**Dehydroascorbic acid**

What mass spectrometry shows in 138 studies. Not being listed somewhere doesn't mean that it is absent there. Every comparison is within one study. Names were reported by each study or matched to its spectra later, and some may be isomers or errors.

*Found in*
- blood plasma (Homo sapiens) [16 studies]
- liver (Mus musculus) [14 studies]
- blood serum (Mus musculus) [7 studies]
- lung (Mus musculus) [5 studies]
- heart (Mus musculus) [5 studies]
- urine (Homo sapiens) [4 studies]
- brain (Mus musculus) [4 studies]
- kidney (Mus musculus) [4 studies]
- skeletal muscle (Bos taurus) [3 studies]
- blood (Homo sapiens) [3 studies]
- cerebrospinal fluid (Homo sapiens) [3 studies]
- blood plasma (Mus musculus) [3 studies]
- hippocampus (Mus musculus) [3 studies]
- heart (Rattus norvegicus) [3 studies]
- liver (Rattus norvegicus) [3 studies]
- leaf (Arabidopsis thaliana) [2 studies]
- liver (Homo sapiens) [2 studies]
- platelets (Homo sapiens) [2 studies]
- red blood cells (Homo sapiens) [2 studies]
- A375 cells (Homo sapiens) [2 studies]
- blood serum (Homo sapiens) [2 studies]
- gastrocnemius muscle (Mus musculus) [2 studies]
- spleen (Mus musculus) [2 studies]
- bone marrow-derived macrophages (Mus musculus) [2 studies]
- right ventricle (Rattus norvegicus) [2 studies]
- plant tissue (Aconitum carmichaelii) [1 study]
- eggs (Aedes albopictus) [1 study]
- edible part (Allium cepa) [1 study]
- several tissues (Allium macrostemon) [1 study]
- plant tissue (Amorpha fruticosa) [1 study]
- shoot (Arabidopsis thaliana) [1 study]
- whole plant (Arabidopsis thaliana) [1 study]
- seedling shoots (Arabidopsis thaliana) [1 study]
- inflorescence (Arabidopsis thaliana) [1 study]
- root (Arabidopsis thaliana) [1 study]
- mixed tissues (Ardisia japonica) [1 study]
- plant tissue (Arundina graminifolia) [1 study]
- cultured cells (Auxenochlorella protothecoides) [1 study]
- plant tissue (Begonia cucullata) [1 study]
- plant tissue (Bergenia purpurascens) [1 study]
- edible part (Beta vulgaris) [1 study]
- plant tissue (Bletilla striata) [1 study]
- plant tissue (Boehmeria nivea) [1 study]
- leaf (Brassica nigra) [1 study]
- plant tissue (Broussonetia papyrifera) [1 study]
- plant tissue (Camellia sinensis) [1 study]
- duodenum (Canis lupus familiaris) [1 study]
- ileum (Canis lupus familiaris) [1 study]
- colon (Canis lupus familiaris) [1 study]
- rectum (Canis lupus familiaris) [1 study]
- biceps femoris muscle (Canis lupus familiaris) [1 study]
- long digital extensor muscle (Canis lupus familiaris) [1 study]
- edible part (Capsicum annuum) [1 study]
- mixed tissues (Carica papaya) [1 study]
- plant tissue (Clematis chinensis) [1 study]
- several tissues (Coriandrum sativum) [1 study]
- mother bulb (Corydalis yanhusuo) [1 study]
- son bulb (Corydalis yanhusuo) [1 study]
- edible part (Daucus carota) [1 study]
- whole body (Drosophila melanogaster) [1 study]
- head (Drosophila melanogaster) [1 study]
- fruit (Eriobotrya japonica) [1 study]
- plant tissue (Erythrina variegata) [1 study]
- plant tissue (Euonymus alatus) [1 study]
- mixed tissues (Ficus carica) [1 study]
- plant tissue (Forsythia viridissima) [1 study]
- edible part (Fragaria x ananassa) [1 study]
- fruit (Fragaria x ananassa) [1 study]
- plant tissue (Gardenia jasminoides) [1 study]
- peripheral blood myeloid cells (Homo sapiens) [1 study]
- tumor-infiltrating myeloid cells (Homo sapiens) [1 study]
- pancreas (Homo sapiens) [1 study]
- keratinocytes (Homo sapiens) [1 study]
- melanoma cells (Homo sapiens) [1 study]
- fibroblasts (Homo sapiens) [1 study]
- MCF7 cells (Homo sapiens) [1 study]
- NCI/ADR-RES cells (Homo sapiens) [1 study]
- jejunum lumen (Homo sapiens) [1 study]
- amniotic fluid (Homo sapiens) [1 study]
- cerebellum (Homo sapiens) [1 study]
- inferior temporal gyrus (Homo sapiens) [1 study]
- multiple myeloma cells (Homo sapiens) [1 study]
- peripheral blood mononuclear cells (Homo sapiens) [1 study]
- tumor-associated myeloid cells (Homo sapiens) [1 study]
- rectal tumor (Homo sapiens) [1 study]
- feces (Homo sapiens) [1 study]
- A375-VR cells (Homo sapiens) [1 study]
- MDS-L cells (Homo sapiens) [1 study]
- embryo (Hordeum vulgare) [1 study]
- plant tissue (Ilex latifolia) [1 study]
- plant tissue (Juncus setchuensis) [1 study]
- edible part (Lactuca sativa) [1 study]
- leaf (Lactuca sativa) [1 study]
- seed (Lens culinaris) [1 study]
- whole plant (Leonurus japonicus) [1 study]
- fruit (Malus domestica) [1 study]
- hindbrain (Mus musculus) [1 study]
- kidney cortex (Mus musculus) [1 study]
- cecal contents (Mus musculus with Clostridium sporogenes) [1 study]
- feces (Mus musculus with Clostridium sporogenes) [1 study]
- urine (Mus musculus) [1 study]
- hypothalamus (Mus musculus) [1 study]
- medulla (Mus musculus) [1 study]
- midbrain (Mus musculus) [1 study]
- olfactory bulb (Mus musculus) [1 study]
- pons (Mus musculus) [1 study]
- thalamus (Mus musculus) [1 study]
- basal ganglia (Mus musculus) [1 study]
- peritoneal macrophages (Mus musculus) [1 study]
- peritoneal macrophages (Mus musculus with Homo sapiens) [1 study]
- red blood cells (Mus musculus) [1 study]
- feces (Mus musculus) [1 study]
- duodenum (Mus musculus) [1 study]
- colon (Mus musculus) [1 study]
- skeletal muscle (tibialis anterior) (Mus musculus) [1 study]
- skeletal muscle (upper arm) (Mus musculus) [1 study]
- cerebrospinal fluid (Mus musculus) [1 study]
- cerebral cortex (Mus musculus) [1 study]
- tumor-associated myeloid cells (Mus musculus) [1 study]
- blood CD8+ T cells (Mus musculus) [1 study]
- spleen and lymph node CD8+ T cells (Mus musculus) [1 study]
- cecal contents (Mus musculus) [1 study]
- cecal contents (Mus musculus with Eggerthella lenta) [1 study]
- large intestine contents (Mus musculus) [1 study]
- large intestine contents (Mus musculus with Eggerthella lenta) [1 study]
- small intestine contents (Mus musculus) [1 study]
- small intestine contents (Mus musculus with Eggerthella lenta) [1 study]
- cortex (Mus musculus) [1 study]
- dorsal vagal complex (Mus musculus) [1 study]
- peripheral blood mononuclear cells (Mus musculus) [1 study]
- spleen macrophages (Mus musculus) [1 study]
- liver macrophages (Mus musculus) [1 study]
- colon mucosa (Mus musculus) [1 study]
- CAR-T cells (Mus musculus) [1 study]
- microglia (Mus musculus) [1 study]
- bone marrow-derived macrophages (Mus musculus with Escherichia coli) [1 study]
- edible part (Musa acuminata) [1 study]
- plant tissue (Nerium oleander) [1 study]
- leaf (Nicotiana tabacum) [1 study]
- leaf (Nicotiana tabacum with Cucumber mosaic virus) [1 study]
- several tissues (Nyssa sinensis) [1 study]
- edible part (Ocimum basilicum) [1 study]
- leaf (Ocimum basilicum) [1 study]
- whole plant (Oryza sativa) [1 study]
- leaf (Panicum maximum) [1 study]
- plant tissue (Pinellia ternata) [1 study]
- plant tissue (Pithecellobium dulce) [1 study]
- plant tissue (Pleuropterus multiflorus) [1 study]
- fruit (Prunus armeniaca) [1 study]
- edible part (Prunus persica) [1 study]
- several tissues (Pterocarpus macrocarpus) [1 study]
- several tissues (Punica granatum) [1 study]
- edible part (Pyrus communis) [1 study]
- plant tissue (Quercus aliena) [1 study]
- several tissues (Raphanus sativus) [1 study]
- brain (Rattus norvegicus) [1 study]
- duodenum (Rattus norvegicus) [1 study]
- ileum (Rattus norvegicus) [1 study]
- amniotic fluid (Rattus norvegicus) [1 study]
- blood serum (Rattus norvegicus) [1 study]
- hippocampus (Rattus norvegicus) [1 study]
- esophageal epithelium (Rattus norvegicus) [1 study]
- blood plasma (Rattus norvegicus) [1 study]
- plant tissue (Rhynchosia volubilis) [1 study]
- plant tissue (Rosa multiflora) [1 study]
- cultured cells (Saccharomyces cerevisiae) [1 study]
- plant tissue (Salix chienii) [1 study]
- edible part (Solanum lycopersicum) [1 study]
- fruit (Solanum lycopersicum) [1 study]
- plant tissue (Solanum nigrum) [1 study]
- edible part (Spinacia oleracea) [1 study]
- plant tissue (Stachyurus yunnanensis) [1 study]
- liver (Sus scrofa) [1 study]
- blood plasma (Sus scrofa) [1 study]
- mixed tissues (Syzygium hancei) [1 study]
- mixed tissues (Toxicodendron succedaneum) [1 study]
- seed (Vigna unguiculata) [1 study]
- wine (Vitis vinifera) [1 study]
- shoot (Zea mays) [1 study]
- feces (microbial community with Mus musculus) [1 study]

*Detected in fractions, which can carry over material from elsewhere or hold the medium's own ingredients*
- leaf, apoplastic fluid (Arabidopsis thaliana) [1 study]
- cultured cells, culture medium (Eggerthella lenta) [1 study]
- cardiac fibroblasts, culture medium (Homo sapiens) [1 study]
- C2C12 myotubes, culture medium (Mus musculus) [1 study]

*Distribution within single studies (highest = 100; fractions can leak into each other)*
- Mus musculus: cerebellum 100, olfactory bulb 97, cerebral cortex 89, hippocampus 81, down to pons 40

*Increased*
- DCBI injury and hemorrhagic shock vs sham, 0 min after end of shock — plasma of male Yorkshire swine — 1.7× (n=5)
- DCBI injury and hemorrhagic shock vs sham, 120 min after end of shock — plasma of male Yorkshire swine — 2.3× (n=5)
- DCBI injury and hemorrhagic shock vs sham, 240 min after end of shock — plasma of male Yorkshire swine — 1.9× (n=5)
- killed Citrobacter rodentium (4 h) vs untreated — bone marrow-derived macrophages from mice — 3.4× (n=4)
- Pieris brassicae caterpillar herbivory vs no herbivory — leaves of 4-week-old Brassica nigra plants — 1.7× (n=10)
- germinated 24 h (30 °C, 6 h light, 110% water) vs soaked 5 h — seeds of cowpea (Vigna unguiculata) — 16× (n=3)
- 35 °C vs 25 °C germination, both dark and 80% water — seeds of cowpea (Vigna unguiculata) — 3× (n=3)
- nitrogen deficiency vs nitrogen sufficient, both well watered — shoots of Arabidopsis thaliana accession Bur-0 — 1.6× (n=7)
- conventional microbiota vs germ-free — urine of adult male Swiss Webster mice — 6.9× (n=3)

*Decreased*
- ranolazine vs no ranolazine in vemurafenib-resistant cells — human A375 melanoma cells — 1.5× (n=4)
- heat-killed E. coli (18 h) vs untreated — bone marrow-derived macrophages from WT mice — 3.5× (n=6)
- 8 Gy irradiation vs not irradiated, both after iron dextran infusion — stool of mice — 3.6× (n=5)
- 10 Gy irradiation vs not irradiated, both after iron dextran infusion — stool of mice — 2.3× (n=5)
- 11 Gy irradiation vs not irradiated, both after iron dextran infusion — stool of mice — 3.5× (n=5)
- human amylin transgenic (HIP) vs wild type — heart tissue of 1-year-old rats — 1.7× (n=8)
- ischemia-reperfusion injury vs no injury, in sedentary rats — hearts of Sprague-Dawley rats, ex vivo perfused — 1.9× (n=10)
- ischemia-reperfusion injury vs no injury, in exercise-trained rats — hearts of Sprague-Dawley rats, ex vivo perfused — 2.1× (n=8)
- M-CMV infection (white chlorosis stage) vs uninfected control — leaves of Nicotiana tabacum (White Burley) plants — 3.4× (n=4)
- human amylin transgenic (HIP) vs wild type — liver of 1-year-old rats — 4.3× (n=10)
- ozone (2 ppm, 3 h) vs room air in WT mice — lungs of 10-week-old female WT C57BL/6J mice — 1.7× (n=8)
- 100 nM OT82 vs untreated — human MDS-L myelodysplastic syndrome cells — 2.3× (n=4)
- 42 days of cold storage vs 1 day — leukodepleted packed red blood cells from healthy adult donors in ACD-A/AS-3 additive solution, cold-stored — 2× (n=6)
- Berkeley sickle cell disease model vs wild type — spleen of aged C57BL/6 mice — 1.8× (n=8)